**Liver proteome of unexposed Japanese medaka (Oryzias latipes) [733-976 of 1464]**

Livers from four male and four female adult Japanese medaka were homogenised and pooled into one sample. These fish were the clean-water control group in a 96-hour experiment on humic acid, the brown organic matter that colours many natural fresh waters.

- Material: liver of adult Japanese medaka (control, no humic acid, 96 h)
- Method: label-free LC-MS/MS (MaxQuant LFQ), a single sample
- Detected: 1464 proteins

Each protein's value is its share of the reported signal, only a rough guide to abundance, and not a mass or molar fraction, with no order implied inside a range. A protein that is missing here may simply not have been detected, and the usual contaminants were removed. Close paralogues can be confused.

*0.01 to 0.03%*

| Gene | Protein |
| --- | --- |
| A0A3B3H587 | Acyl-CoA_dh_N domain-containing protein |
| A0A3B3H7M5 | ATP synthase subunit e, mitochondrial |
| A0A3B3HDJ9 | ATP synthase F1 subunit epsilon |
| abce1 | ATP-binding cassette sub-family E member 1 |
| acy1 | N-acyl-L-amino-acid amidohydrolase |
| aldh1a2 | Aldedh domain-containing protein |
| alpl | Alkaline phosphatase |
| amt | Aminomethyltransferase |
| ARHGDIA | Uncharacterized protein |
| atp5md | ATP synthase membrane subunit k |
| calu | Uncharacterized protein |
| cct3 | T-complex protein 1 subunit gamma |
| cct4 | T-complex protein 1 subunit delta |
| cct5 | Uncharacterized protein |
| cct6a | Chaperonin containing TCP1, subunit 6A (zeta 1) |
| cope | Coatomer subunit epsilon |
| cpvl | Uncharacterized protein |
| crot | Carn_acyltransf domain-containing protein |
| cryl1 | Crystallin, lambda 1 |
| cryz | PKS_ER domain-containing protein |
| ctsc | Cathepsin C |
| cttn | SH3 domain-containing protein |
| dhcr24 | Delta(24)-sterol reductase |
| dlst | Dihydrolipoyllysine-residue succinyltransferase component of 2-oxoglutarate dehydrogenase complex, mitochondrial |
| dnajc3 | Uncharacterized protein |
| echs1 | Uncharacterized protein |
| eif3f | Eukaryotic translation initiation factor 3 subunit F |
| eif3i | Eukaryotic translation initiation factor 3 subunit I |
| eps8l2 | Epidermal growth factor receptor kinase substrate 8-like protein 2 |
| farsa | Phenylalanine--tRNA ligase |
| farsb | Phenylalanyl-tRNA synthetase beta subunit |
| fdx1 | 2Fe-2S ferredoxin-type domain-containing protein |
| g3bp2 | G3BP stress granule assembly factor 2b |
| gale | UDP-glucose 4-epimerase |
| gars1 | Diadenosine tetraphosphate synthetase |
| gcn1 | TOG domain-containing protein |
| GLRX3 | Glutaredoxin 3 |
| gmppb | NTP_transferase domain-containing protein |
| haao | 3-hydroxyanthranilate 3,4-dioxygenase |
| hdgf | PWWP domain-containing protein |
| hprt1 | Hypoxanthine phosphoribosyltransferase |
| IYD | Iodotyrosine dehalogenase 1 |
| lman2 | L-type lectin-like domain-containing protein |
| LOC101155544 | Aldedh domain-containing protein |
| LOC101156612 | PPM-type phosphatase domain-containing protein |
| LOC101157104 | Phosphomannomutase |
| LOC101157589 | High mobility group protein B2 |
| LOC101158863 | EH domain-containing protein 1 |
| LOC101159074 | C1q domain-containing protein |
| LOC101159180 | Phosvitin |
| LOC101159767 | Carotenoid-cleaving dioxygenase, mitochondrial |
| LOC101159946 | UDP-glucuronosyltransferase |
| LOC101160985 | FABP domain-containing protein |
| LOC101161201 | Galectin |
| LOC101161680 | Zgc:162944 |
| LOC101161729 | Rho GDP-dissociation inhibitor 1 |
| LOC101162068 | Apolipoprotein C-I |
| LOC101162729 | PHB domain-containing protein |
| LOC101162837 | Uncharacterized protein |
| LOC101163934 | Cystatin domain-containing protein |
| LOC101164605 | NADP-retinol dehydrogenase |
| LOC101164636 | Sodium/potassium-transporting ATPase subunit beta |
| LOC101165687 | ZnF_CDGSH domain-containing protein |
| LOC101165838 | aromatase |
| LOC101165911 | Pyruvate dehydrogenase E1 component subunit alpha |
| LOC101166261 | Solute carrier family 51 member A |
| LOC101166499 | Profilin |
| LOC101167495 | TPR_REGION domain-containing protein |
| LOC101167820 | Eukaryotic translation initiation factor 3 subunit H |
| LOC101167963 | PKS_ER domain-containing protein |
| LOC101168279 | SEC22 homolog B, vesicle trafficking protein |
| LOC101168504 | IU_nuc_hydro domain-containing protein |
| LOC101168801 | Proton-translocating NAD(P)(+) transhydrogenase |
| LOC101168997 | Aminotran_1_2 domain-containing protein |
| LOC101169047 | Tribytltin binding protein type2 |
| LOC101169231 | FERM domain-containing protein |
| LOC101169963 | 15-hydroxyprostaglandin dehydrogenase [NAD(+)] |
| LOC101170222 | Reticulon |
| LOC101170669 | 60S acidic ribosomal protein P2 |
| LOC101170948 | Heterogeneous nuclear ribonucleoprotein A/Bb |
| LOC101171015 | S-adenosylmethionine synthase |
| LOC101172392 | Cytochrome b-c1 complex subunit Rieske, mitochondrial |
| LOC101172658 | Myosin motor domain-containing protein |
| LOC101172816 | 3Beta_HSD domain-containing protein |
| LOC101173040 | Glutathione transferase |
| LOC101173152 | K Homology domain-containing protein |
| LOC101173369 | Junction plakoglobin |
| LOC101173674 | Solute carrier organic anion transporter family member |
| LOC101173711 | Acyl-CoA dehydrogenase family, member 11 |
| LOC101173881 | FERM domain-containing protein |
| LOC101173953 | CN hydrolase domain-containing protein |
| LOC101174249 | W2 domain-containing protein |
| LOC101174464 | Ependymin-like 1 |
| LOC101174703 | Ependymin-like 1 |
| LOC101174707 | PCI domain-containing protein |
| LOC101174815 | Dolichyl-diphosphooligosaccharide--protein glycosyltransferase subunit MAGT1 |
| LOC105353996 | Uncharacterized protein |
| LOC105356225 | Lipocln_cytosolic_FA-bd_dom domain-containing protein |
| LOC105356914 | Obg-like ATPase 1 |
| me1 | Malic enzyme |
| mogs | Mannosyl-oligosaccharide glucosidase |
| mpc2 | Mitochondrial pyruvate carrier |
| mvd | Diphosphomevalonate decarboxylase |
| myh11 | Myosin, heavy chain 11a, smooth muscle |
| ndufb10 | Complex I-PDSW |
| nt5c2 | Uncharacterized protein |
| NUCB2 | Uncharacterized protein |
| pa2g4 | Peptidase_M24 domain-containing protein |
| pccb | Propionyl-CoA carboxylase beta chain, mitochondrial |
| pfkl | ATP-dependent 6-phosphofructokinase |
| plbd1 | Phospholipase B-like |
| psma1 | Proteasome subunit alpha type-1 |
| psma2 | Proteasome subunit alpha type |
| PSMA4 | Proteasome subunit alpha type |
| psmb2 | Proteasome subunit beta |
| psmd1 | 26S proteasome non-ATPase regulatory subunit 1 |
| psmd12 | PCI domain-containing protein |
| psme2 | Proteasome activator complex subunit 2 |
| rbm8a | RNA-binding protein 8A |
| RNF126 | Uncharacterized protein |
| RPL37A | Uncharacterized protein |
| SDHB | Succinate dehydrogenase [ubiquinone] iron-sulfur subunit, mitochondrial |
| sec13 | GATOR complex protein SEC13 |
| sec24d | SEC24 homolog D, COPII coat complex component |
| sec31a | WD_REPEATS_REGION domain-containing protein |
| slc25a10 | Mitochondrial dicarboxylate carrier |
| snrpd3 | Small nuclear ribonucleoprotein Sm D3 |
| spcs1 | Microsomal signal peptidase 12 kDa subunit |
| srprb | Signal recognition particle receptor subunit beta |
| srsf5 | Serine/arginine-rich splicing factor 5 |
| ssb | Uncharacterized protein |
| stat3 | Signal transducer and activator of transcription |
| surf4 | Surfeit locus protein 4 |
| tomm70 | Mitochondrial import receptor subunit TOM70 |
| twf1 | Uncharacterized protein |
| uba5 | ThiF domain-containing protein |
| ube2v2 | UBC core domain-containing protein |
| ufl1 | E3 UFM1-protein ligase 1 |
| vcl | Metavinculin |
| xylb | Xylulose kinase |

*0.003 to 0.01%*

| Gene | Description |
| --- | --- |
| A0A3B3IDU3 | EF-hand domain-containing protein |
| aldh5a1 | Succinate-semialdehyde dehydrogenase |
| alg5 | Dolichyl-phosphate beta-glucosyltransferase |
| anp32b | LRRcap domain-containing protein |
| ap2m1 | AP-2 complex subunit mu |
| arpc2 | Arp2/3 complex 34 kDa subunit |
| arpc3 | Actin-related protein 2/3 complex subunit 3 |
| asah1 | Ceramidase |
| aspdh | Aspartate dehydrogenase domain-containing protein |
| ATAD3A | AAA domain-containing protein |
| atp5pf | ATP synthase-coupling factor 6, mitochondrial |
| atp6v1ba | V-type proton ATPase subunit B, brain isoform |
| BTF3L4 | Transcription factor BTF3 |
| capns1 | Calpain, small subunit 1 a |
| cdk5rap3 | CDK5 regulatory subunit associated protein 3 |
| cenpv | CENP-V/GFA domain-containing protein |
| chdh | Choline dehydrogenase |
| col12a1 | Collagen alpha-1(XII) chain |
| crip1 | LIM zinc-binding domain-containing protein |
| dj-1 | Maillard deglycase |
| ergic1 | Uncharacterized protein |
| etf1 | Eukaryotic peptide chain release factor subunit 1 |
| etnppl | Uncharacterized protein |
| ewsr1 | EWS RNA-binding protein 1b |
| fau | Small ribosomal subunit protein eS30 |
| flot2 | Flotillin |
| galc | Galactocerebrosidase |
| glo1 | Lactoylglutathione lyase |
| gne | Epimerase_2 domain-containing protein |
| grpel1 | GrpE protein homolog |
| gsn | Actin-depolymerizing factor |
| ilvbl | 2-hydroxyacyl-CoA lyase 2 |
| KMT2A | [Histone H3]-lysine(4) N-trimethyltransferase |
| lars1 | Leucyl-tRNA synthetase |
| lmna | Uncharacterized protein |
| LOC101155019 | GOLD domain-containing protein |
| LOC101155171 | Glycerol-3-phosphate dehydrogenase |
| LOC101155585 | long-chain-fatty-acid--CoA ligase |
| LOC101156001 | Lipase |
| LOC101156359 | RAB6B, member RAS oncogene family b |
| LOC101157587 | EF-hand domain-containing protein |
| LOC101158024 | Ubiquinol-cytochrome c reductase core protein 2a |
| LOC101158124 | Serine protease 59, putative |
| LOC101158328 | Zgc:85777 |
| LOC101158395 | Actin related protein 3 |
| LOC101159172 | Methyltransf_11 domain-containing protein |
| LOC101159289 | AB hydrolase-1 domain-containing protein |
| LOC101160913 | S-adenosylmethionine synthase |
| LOC101161407 | Lactamase_B domain-containing protein |
| LOC101162934 | Heterogeneous nuclear ribonucleoprotein A/B |
| LOC101163376 | PPC domain-containing protein |
| LOC101163413 | SUI1 domain-containing protein |
| LOC101164052 | DNA topoisomerase I |
| LOC101164361 | C-type lectin domain-containing protein |
| LOC101165110 | Cytochrome c domain-containing protein |
| LOC101165663 | Lipocln_cytosolic_FA-bd_dom domain-containing protein |
| LOC101165821 | Si:dkey-267n13.1 |
| LOC101166488 | Septin-type G domain-containing protein |
| LOC101166755 | Lipocln_cytosolic_FA-bd_dom domain-containing protein |
| LOC101166761 | Eukaryotic translation initiation factor 4eb |
| LOC101167426 | Actin-related protein 2/3 complex subunit |
| LOC101168304 | Glutathione S-transferase rho |
| LOC101168621 | Peptidylprolyl isomerase |
| LOC101168633 | Granulins domain-containing protein |
| LOC101169504 | Synaptotagmin binding, cytoplasmic RNA interacting protein |
| LOC101170683 | Sushi domain containing 2 |
| LOC101170748 | Pyruvate kinase |
| LOC101170772 | S-adenosylmethionine synthase |
| LOC101170803 | Receptor expression-enhancing protein |
| LOC101170855 | SAC domain-containing protein |
| LOC101171648 | Nipsnap homolog 3A (C. elegans) |
| LOC101171767 | Splicing factor, arginine/serine-rich 1 |
| LOC101171819 | Gamma-glutamyltransferase YwrD |
| LOC101172706 | Calcium-transporting ATPase |
| LOC101172838 | FinTRIM family, member 82 |
| LOC101173816 | Eukaryotic translation initiation factor 4C |
| LOC101173969 | Cellular retinoic acid-binding protein 1 |
| LOC101174857 | Cytochrome c oxidase polypeptide Vb |
| LOC105357676 | Sushi domain-containing protein |
| mlec | Malectin domain-containing protein |
| naaa | Ceramidase |
| ndufa9 | NmrA domain-containing protein |
| nhp2 | Ribonucloprotein |
| PCBP2 | Uncharacterized protein |
| pdia5 | Protein disulfide-isomerase A5 |
| PROSC | Pyridoxal phosphate homeostasis protein |
| prpf19 | Pre-mRNA-processing factor 19 |
| psmc3 | Proteasome 26S subunit ATPase 3 |
| psmc4 | 26S proteasome AAA-ATPase subunit RPT3 |
| psmd3 | PCI domain-containing protein |
| rab5c | small monomeric GTPase |
| rps23 | 40S ribosomal protein S23 |
| rtcb | RNA-splicing ligase RtcB homolog |
| sec11a | Signal peptidase complex catalytic subunit SEC11 |
| sfxn5 | Sidoreflexin |
| snrpd2 | Small nuclear ribonucleoprotein Sm D2 |
| srp68 | Signal recognition particle subunit SRP68 |
| sucla2 | Succinate--CoA ligase |
| tmod3 | Tropomodulin 2 |
| TPM1 | Uncharacterized protein |
| ube2n | UBC core domain-containing protein |
| VAPB | MSP domain-containing protein |
| VAT1 | PKS_ER domain-containing protein |
| ywhag | 14_3_3 domain-containing protein |